# Mus musculus Gm15091 – Predicted gene 15091

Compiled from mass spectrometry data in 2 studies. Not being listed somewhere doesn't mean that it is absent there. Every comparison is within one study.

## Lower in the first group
- 72 h of epiblast-like cell induction vs untreated, in mouse embryonic stem cells (E14TG2a) differentiated towards epiblast-like cells: quantified only in 0 min (n=4)
- cycloheximide vs control, in mouse NIH/3T3 fibroblasts: 4.3× (n=4)

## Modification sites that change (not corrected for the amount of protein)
- S384 phosphorylation (B1AZM2): 72 h of epiblast-like cell induction vs untreated, in mouse embryonic stem cells (E14TG2a) differentiated towards epiblast-like cells: 6.9× lower (n=4)
- S388 phosphorylation (B1AZM2): 72 h of epiblast-like cell induction vs untreated, in mouse embryonic stem cells (E14TG2a) differentiated towards epiblast-like cells: 6.2× lower (n=4)